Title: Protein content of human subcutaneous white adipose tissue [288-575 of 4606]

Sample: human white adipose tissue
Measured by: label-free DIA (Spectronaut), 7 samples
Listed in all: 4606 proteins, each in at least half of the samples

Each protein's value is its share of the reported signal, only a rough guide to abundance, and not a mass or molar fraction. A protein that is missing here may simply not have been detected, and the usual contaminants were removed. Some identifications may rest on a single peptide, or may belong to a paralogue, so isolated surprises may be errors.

288. RPS20 Small ribosomal subunit protein uS10 — 0.045%
289. CALU Calumenin — 0.045%
290. A2M Alpha-2-macroglobulin — 0.045%
291. SDHA Succinate dehydrogenase [ubiquinone] flavoprotein subunit, mitochondrial — 0.045%
292. S100A9 Protein S100-A9 — 0.045%
293. PLS3 Plastin-3 — 0.045%
294. FABP5 Fatty acid-binding protein 5 — 0.044%
295. RPLP0 Large ribosomal subunit protein uL10 — 0.044%
296. TXNDC5 Thioredoxin domain-containing protein 5 — 0.044%
297. ARHGDIA Rho GDP-dissociation inhibitor 1 — 0.044%
298. PGM1 Phosphoglucomutase-1 — 0.044%
299. COL18A1 Collagen alpha-1(XVIII) chain — 0.044%
300. RAD23A UV excision repair protein RAD23 homolog A — 0.044%
301. SEPTIN7 Septin-7 — 0.044%
302. GNAI2 Guanine nucleotide-binding protein G(i) subunit alpha-2 — 0.044%
303. SOD2 Superoxide dismutase [Mn], mitochondrial — 0.044%
304. NQO1 NAD(P)H dehydrogenase [quinone] 1 — 0.043%
305. TAGLN Transgelin — 0.043%
306. TMSB4X Thymosin beta-4 — 0.043%
307. CFL2 Cofilin-2 — 0.043%
308. TRARG1 Trafficking regulator of GLUT4 1 — 0.043%
309. AKR1C2 Aldo-keto reductase family 1 member C2 — 0.042%
310. ACO1 Cytoplasmic aconitate hydratase — 0.042%
311. TALDO1 Transaldolase — 0.042%
312. HSPD1 60 kDa heat shock protein, mitochondrial — 0.042%
313. ITGA7 Integrin alpha-7 — 0.042%
314. TUFM Elongation factor Tu, mitochondrial — 0.042%
315. COX6B1 Cytochrome c oxidase subunit 6B1 — 0.042%
316. LMAN2 Vesicular integral-membrane protein VIP36 — 0.042%
317. PARVB Beta-parvin — 0.042%
318. COX5B Cytochrome c oxidase subunit 5B, mitochondrial — 0.042%
319. CAPN1 Calpain-1 catalytic subunit — 0.042%
320. NDUFA4 Cytochrome c oxidase subunit NDUFA4 — 0.041%
321. RPL12 Large ribosomal subunit protein uL11 — 0.041%
322. SNCG Gamma-synuclein — 0.041%
323. RPL13 Large ribosomal subunit protein eL13 — 0.041%
324. SOD3 Extracellular superoxide dismutase [Cu-Zn] — 0.041%
325. GNAS Guanine nucleotide-binding protein G(s) subunit alpha isoforms short — 0.041%
326. GLO1 Lactoylglutathione lyase — 0.041%
327. RPN1 Dolichyl-diphosphooligosaccharide--protein glycosyltransferase subunit 1 — 0.041%
328. ADH5 Alcohol dehydrogenase class-3 — 0.041%
329. FLNB Filamin-B — 0.041%
330. PGAM1 Phosphoglycerate mutase 1 — 0.04%
331. YWHAB 14-3-3 protein beta/alpha — 0.04%
332. MCM5 DNA replication licensing factor MCM5 — 0.04%
333. HMGB1 High mobility group protein B1 — 0.04%
334. ALDH3A2 Aldehyde dehydrogenase family 3 member A2 — 0.039%
335. ARPC3 Actin-related protein 2/3 complex subunit 3 — 0.039%
336. APOD Apolipoprotein D — 0.039%
337. EEF1G Elongation factor 1-gamma — 0.039%
338. IMMT Isoform of Q16891, MICOS complex subunit MIC60 — 0.039%
339. BPGM Bisphosphoglycerate mutase — 0.039%
340. MGST3 Glutathione S-transferase 3, mitochondrial — 0.039%
341. DLAT Dihydrolipoyllysine-residue acetyltransferase component of pyruvate dehydrogenase complex, mitochondrial — 0.038%
342. ECHS1 Enoyl-CoA hydratase, mitochondrial — 0.038%
343. LANCL1 Glutathione S-transferase LANCL1 — 0.037%
344. TPD52L2 Tumor protein D54 — 0.037%
345. MYL9 Myosin regulatory light polypeptide 9 — 0.037%
346. PRDX5 Peroxiredoxin-5, mitochondrial — 0.037%
347. RPS3 Small ribosomal subunit protein uS3 — 0.037%
348. ALAD Delta-aminolevulinic acid dehydratase — 0.037%
349. CCT6A T-complex protein 1 subunit zeta — 0.037%
350. PGRMC2 Membrane-associated progesterone receptor component 2 — 0.036%
351. ATP5MG ATP synthase F(0) complex subunit g, mitochondrial — 0.036%
352. AGPAT2 1-acyl-sn-glycerol-3-phosphate acyltransferase beta — 0.036%
353. IDH2 Isocitrate dehydrogenase [NADP], mitochondrial — 0.036%
354. TUBB4B Tubulin beta-4B chain — 0.036%
355. GLUD1 Glutamate dehydrogenase 1, mitochondrial — 0.036%
356. RPL18 Large ribosomal subunit protein eL18 — 0.036%
357. ERAP1 Endoplasmic reticulum aminopeptidase 1 — 0.036%
358. MAL2 Protein MAL2 — 0.036%
359. LAP3 Cytosol aminopeptidase — 0.036%
360. ME1 NADP-dependent malic enzyme — 0.035%
361. IGHG1 Immunoglobulin heavy constant gamma 1 — 0.035%
362. UQCRC2 Cytochrome b-c1 complex subunit 2, mitochondrial — 0.035%
363. DPYSL2 Isoform of Q16555, Dihydropyrimidinase-related protein 2 — 0.035%
364. ATP5F1C ATP synthase F(1) complex subunit gamma, mitochondrial — 0.035%
365. SH3BGRL3 SH3 domain-binding glutamic acid-rich-like protein 3 — 0.035%
366. SEPTIN11 Septin-11 — 0.035%
367. CAV2 Caveolin-2 — 0.035%
368. HLA-B HLA class I histocompatibility antigen, B alpha chain — 0.035%
369. IGLC2/IGLC3 Immunoglobulin lambda constant 2 — 0.034%
370. ENO3 Beta-enolase — 0.034%
371. TYMP Thymidine phosphorylase — 0.034%
372. PPA1 Inorganic pyrophosphatase — 0.034%
373. TPT1 Translationally-controlled tumor protein — 0.034%
374. SLC25A5 ADP/ATP translocase 2 — 0.034%
375. AKAP12 A-kinase anchor protein 12 — 0.034%
376. KPNB1 Importin subunit beta-1 — 0.034%
377. DBI Acyl-CoA-binding protein — 0.034%
378. UQCRC1 Cytochrome b-c1 complex subunit 1, mitochondrial — 0.034%
379. PSMD3 26S proteasome non-ATPase regulatory subunit 3 — 0.033%
380. CALD1 Caldesmon — 0.033%
381. RPL27A Large ribosomal subunit protein uL15 — 0.033%
382. PCBP1 Poly(rC)-binding protein 1 — 0.033%
383. RPS4X Small ribosomal subunit protein eS4, X isoform — 0.033%
384. LASP1 LIM and SH3 domain protein 1 — 0.033%
385. ANXA7 Annexin A7 — 0.033%
386. AK2 Adenylate kinase 2, mitochondrial — 0.033%
387. RPL10A Large ribosomal subunit protein uL1 — 0.033%
388. LRP1 Prolow-density lipoprotein receptor-related protein 1 — 0.033%
389. PARK7 Parkinson disease protein 7 — 0.033%
390. UBE2N Ubiquitin-conjugating enzyme E2 N — 0.033%
391. F13A1 Coagulation factor XIII A chain — 0.032%
392. UQCRFS1 Cytochrome b-c1 complex subunit Rieske, mitochondrial — 0.032%
393. RPS16 Small ribosomal subunit protein uS9 — 0.032%
394. ORM1 Alpha-1-acid glycoprotein 1 — 0.032%
395. TSPO Translocator protein — 0.032%
396. GSTP1 Glutathione S-transferase P — 0.032%
397. DDX39B Spliceosome RNA helicase DDX39B — 0.032%
398. FGA Fibrinogen alpha chain — 0.032%
399. HBG2 Hemoglobin subunit gamma-2 — 0.032%
400. POSTN Periostin — 0.032%
401. EEF1D Elongation factor 1-delta — 0.032%
402. CA4 Carbonic anhydrase 4 — 0.032%
403. ATP2A2 Sarcoplasmic/endoplasmic reticulum calcium ATPase 2 — 0.032%
404. ATP5F1D ATP synthase F(1) complex subunit delta, mitochondrial — 0.032%
405. ATP5PB ATP synthase peripheral stalk subunit b, mitochondrial — 0.032%
406. HIC2 Hypermethylated in cancer 2 protein — 0.031%
407. SLC2A1 Solute carrier family 2, facilitated glucose transporter member 1 — 0.031%
408. IGKV3D-11/IGKV3-11 Immunoglobulin kappa variable 3D-11 — 0.031%
409. PSMD2 26S proteasome non-ATPase regulatory subunit 2 — 0.031%
410. EHD1 EH domain-containing protein 1 — 0.031%
411. AIFM2 Ferroptosis suppressor protein 1 — 0.031%
412. ACTR3 Actin-related protein 3 — 0.031%
413. PC Pyruvate carboxylase, mitochondrial — 0.031%
414. PDCD6IP Programmed cell death 6-interacting protein — 0.031%
415. RPL22 Large ribosomal subunit protein eL22 — 0.031%
416. ANXA3 Annexin A3 — 0.031%
417. MFAP4 Microfibril-associated glycoprotein 4 — 0.031%
418. RAB11FIP1 Rab11 family-interacting protein 1 — 0.03%, seen in 5 of 7
419. CAST Calpastatin — 0.03%
420. HSP90AB1 Heat shock protein HSP 90-beta — 0.03%
421. FUNDC2 FUN14 domain-containing protein 2 — 0.03%
422. STOM Stomatin — 0.03%
423. LAMA2 Laminin subunit alpha-2 — 0.03%
424. ENPEP Glutamyl aminopeptidase — 0.03%
425. ANXA11 Annexin A11 — 0.03%
426. RPL26 Large ribosomal subunit protein uL24 — 0.03%
427. CTSD Cathepsin D — 0.03%
428. RHAG Ammonium transporter Rh type A — 0.03%
429. GSTO1 Glutathione S-transferase omega-1 — 0.03%
430. SUCLA2 Succinate--CoA ligase [ADP-forming] subunit beta, mitochondrial — 0.03%
431. POTEF POTE ankyrin domain family member F — 0.03%
432. RALB Ras-related protein Ral-B — 0.03%
433. KLF16 Krueppel-like factor 16 — 0.03%
434. AK5 Adenylate kinase isoenzyme 5 — 0.03%
435. CAPN2 Calpain-2 catalytic subunit — 0.03%
436. SNCA Alpha-synuclein — 0.029%
437. SORBS1 Sorbin and SH3 domain-containing protein 1 — 0.029%
438. PDXK Pyridoxal kinase — 0.029%
439. MAP4 Isoform of P27816, Microtubule-associated protein — 0.029%
440. HNRNPD Heterogeneous nuclear ribonucleoprotein D0 — 0.029%
441. EIF4A1 Eukaryotic initiation factor 4A-I — 0.029%
442. CKB Creatine kinase B-type — 0.029%
443. AHSG Alpha-2-HS-glycoprotein — 0.029%
444. PPP2CB/PPP2CA Serine/threonine-protein phosphatase 2A catalytic subunit beta isoform — 0.029%
445. IGKV3-7/IGKV3D-7/IGKV3-15 Probable non-functional immunoglobulin kappa variable 3-7 — 0.029%
446. RPL14 Large ribosomal subunit protein eL14 — 0.029%
447. SERPINE2 Glia-derived nexin — 0.029%, seen in 6 of 7
448. CDH13 Cadherin-13 — 0.029%
449. APCS Serum amyloid P-component — 0.029%
450. GRIP2 Glutamate receptor-interacting protein 2 — 0.028%
451. HSD17B4 Peroxisomal multifunctional enzyme type 2 — 0.028%
452. METAP1D Methionine aminopeptidase 1D, mitochondrial — 0.028%, seen in 6 of 7
453. PSMA7 Proteasome subunit alpha type-7 — 0.028%
454. COX6C Cytochrome c oxidase subunit 6C — 0.028%
455. LPP Lipoma-preferred partner — 0.028%
456. UBA3 NEDD8-activating enzyme E1 catalytic subunit — 0.028%
457. ABHD5 1-acylglycerol-3-phosphate O-acyltransferase ABHD5 — 0.028%
458. SEC22B Vesicle-trafficking protein SEC22b — 0.028%
459. PALM2AKAP2 PALM2-AKAP2 fusion protein — 0.028%
460. HEBP2 Heme-binding protein 2 — 0.028%
461. RPS4Y1 Small ribosomal subunit protein eS4, Y isoform 1 — 0.028%
462. PALM Paralemmin-1 — 0.028%
463. NDUFS1 NADH-ubiquinone oxidoreductase 75 kDa subunit, mitochondrial — 0.028%
464. SPTBN2 Spectrin beta chain, non-erythrocytic 2 — 0.028%
465. NDUFV1 NADH dehydrogenase [ubiquinone] flavoprotein 1, mitochondrial — 0.027%
466. GID8 Glucose-induced degradation protein 8 homolog — 0.027%
467. SND1 Staphylococcal nuclease domain-containing protein 1 — 0.027%
468. KCTD12 BTB/POZ domain-containing protein KCTD12 — 0.027%
469. RPL9 Large ribosomal subunit protein uL6 — 0.027%
470. PSMA5 Proteasome subunit alpha type-5 — 0.027%
471. TUBB2A Tubulin beta-2A chain — 0.027%
472. SDHB Succinate dehydrogenase [ubiquinone] iron-sulfur subunit, mitochondrial — 0.027%
473. ST13 Hsc70-interacting protein — 0.027%
474. KLHDC8B Kelch domain-containing protein 8B — 0.027%
475. ITGA1 Integrin alpha-1 — 0.027%
476. ARPC4 Actin-related protein 2/3 complex subunit 4 — 0.027%
477. ATP2B1 Plasma membrane calcium-transporting ATPase 1 — 0.027%
478. RPSA Small ribosomal subunit protein uS2 — 0.027%
479. SNTB2 Beta-2-syntrophin — 0.027%
480. PA2G4 Proliferation-associated protein 2G4 — 0.026%
481. RAB18 Ras-related protein Rab-18 — 0.026%
482. ANXA4 Annexin A4 — 0.026%
483. TGM2 Protein-glutamine gamma-glutamyltransferase 2 — 0.026%
484. RPL7A Large ribosomal subunit protein eL8 — 0.026%
485. ADH1C Alcohol dehydrogenase 1C — 0.026%
486. LMNB2 Lamin-B2 — 0.026%
487. ILK Scaffold protein ILK — 0.026%
488. VTN Vitronectin — 0.026%
489. PABPC1 Polyadenylate-binding protein 1 — 0.026%
490. FKBP1A Peptidyl-prolyl cis-trans isomerase FKBP1A — 0.026%
491. NUTF2 Nuclear transport factor 2 — 0.026%
492. LYZ Lysozyme C — 0.026%
493. BGN Biglycan — 0.025%
494. USP5 Ubiquitin carboxyl-terminal hydrolase 5 — 0.025%
495. TECR Very-long-chain enoyl-CoA reductase — 0.025%
496. PSMC1 26S proteasome regulatory subunit 4 — 0.025%
497. ALDOC Fructose-bisphosphate aldolase C — 0.025%
498. PRR12 Proline-rich protein 12 — 0.025%
499. GUCY1B1 Guanylate cyclase soluble subunit beta-1 — 0.025%, seen in 6 of 7
500. CLU Clusterin — 0.025%
501. SSBP1 Single-stranded DNA-binding protein, mitochondrial — 0.025%
502. PKM Pyruvate kinase PKM — 0.025%
503. FH Fumarate hydratase, mitochondrial — 0.025%
504. PRDX4 Peroxiredoxin-4 — 0.025%
505. TMT1A Thiol S-methyltransferase TMT1A — 0.025%
506. PSMC2 26S proteasome regulatory subunit 7 — 0.025%
507. GNA11 Guanine nucleotide-binding protein subunit alpha-11 — 0.025%
508. ATP5MK ATP synthase F(0) complex subunit k, mitochondrial — 0.025%
509. PDHB Pyruvate dehydrogenase E1 component subunit beta, mitochondrial — 0.025%
510. IARS2 Isoleucine--tRNA ligase, mitochondrial — 0.025%
511. ECHDC3 Enoyl-CoA hydratase domain-containing protein 3, mitochondrial — 0.025%
512. AK3 GTP:AMP phosphotransferase AK3, mitochondrial — 0.025%
513. CCT7 T-complex protein 1 subunit eta — 0.024%
514. OGDH 2-oxoglutarate dehydrogenase complex component E1 — 0.024%
515. CPA3 Mast cell carboxypeptidase A — 0.024%
516. CCT3 T-complex protein 1 subunit gamma — 0.024%
517. AP2A2 AP-2 complex subunit alpha-2 — 0.024%
518. CMPK1 UMP-CMP kinase — 0.024%
519. H1-5 Histone H1.5 — 0.024%, seen in 6 of 7
520. BANF1 Barrier-to-autointegration factor — 0.024%
521. COPA Coatomer subunit alpha — 0.024%
522. PARVA Alpha-parvin — 0.024%
523. RACK1 Small ribosomal subunit protein RACK1 — 0.024%
524. VAPA Vesicle-associated membrane protein-associated protein A — 0.024%
525. YWHAQ 14-3-3 protein theta — 0.024%
526. TMA7B/TMA7 Translation machinery-associated protein 7B — 0.024%
527. RRAS2 Ras-related protein R-Ras2 — 0.024%
528. NPM1 Nucleophosmin — 0.024%
529. TXN Thioredoxin — 0.023%
530. XRCC5 X-ray repair cross-complementing protein 5 — 0.023%
531. ALDH4A1 Delta-1-pyrroline-5-carboxylate dehydrogenase, mitochondrial — 0.023%
532. ACADM Medium-chain specific acyl-CoA dehydrogenase, mitochondrial — 0.023%
533. ATIC Bifunctional purine biosynthesis protein ATIC — 0.023%
534. ESRRB Steroid hormone receptor ERR2 — 0.023%
535. ANK3 Ankyrin-3 — 0.023%
536. QDPR Dihydropteridine reductase — 0.023%
537. ATP5MJ ATP synthase F(0) complex subunit j, mitochondrial — 0.023%
538. CLIC1 Chloride intracellular channel protein 1 — 0.023%
539. SPON1 Spondin-1 — 0.023%
540. PJA2 E3 ubiquitin-protein ligase Praja-2 — 0.023%, seen in 5 of 7
541. DRG2 Developmentally-regulated GTP-binding protein 2 — 0.023%
542. ECH1 Delta(3,5)-Delta(2,4)-dienoyl-CoA isomerase, mitochondrial — 0.023%
543. CAPZA1 F-actin-capping protein subunit alpha-1 — 0.023%
544. HNRNPC Isoform of P07910, RRM domain-containing protein — 0.023%
545. FLOT1 Flotillin-1 — 0.023%
546. XRCC6 X-ray repair cross-complementing protein 6 — 0.022%
547. PSMA4 Proteasome subunit alpha type-4 — 0.022%
548. COTL1 Coactosin-like protein — 0.022%
549. NME1 Nucleoside diphosphate kinase A — 0.022%
550. ECHDC1 Ethylmalonyl-CoA decarboxylase — 0.022%
551. DCXR L-xylulose reductase — 0.022%
552. DDAH2 Putative hydrolase DDAH2 — 0.022%
553. LIMS1 LIM and senescent cell antigen-like-containing domain protein 1 — 0.022%
554. STXBP1 Syntaxin-binding protein 1 — 0.022%
555. BLVRA Biliverdin reductase A — 0.022%
556. ADAM7 Disintegrin and metalloproteinase domain-containing protein 7 — 0.022%
557. PAFAH1B2 Platelet-activating factor acetylhydrolase IB subunit alpha2 — 0.022%
558. ERLIN2 Erlin-2 — 0.022%
559. RAB14 Ras-related protein Rab-14 — 0.022%
560. IGHG3 Immunoglobulin heavy constant gamma 3 — 0.022%
561. TPM2 Tropomyosin beta chain — 0.022%
562. TTR Transthyretin — 0.022%
563. SGCG Gamma-sarcoglycan — 0.022%
564. UTRN Utrophin — 0.022%
565. GLUL Glutamine synthetase — 0.022%
566. LNPEP Leucyl-cystinyl aminopeptidase — 0.022%
567. LSM8 U6 snRNA-associated Sm-like protein LSm8 — 0.021%
568. ETFA Electron transfer flavoprotein subunit alpha, mitochondrial — 0.021%
569. ANP32A Acidic leucine-rich nuclear phosphoprotein 32 family member A — 0.021%
570. GPX3 Glutathione peroxidase 3 — 0.021%
571. ABLIM1 Actin-binding LIM protein 1 — 0.021%
572. UQCRB Cytochrome b-c1 complex subunit 7 — 0.021%
573. NAGK N-acetyl-D-glucosamine kinase — 0.021%
574. LAMP1 Lysosome-associated membrane glycoprotein 1 — 0.021%
575. EHD4 EH domain-containing protein 4 — 0.021%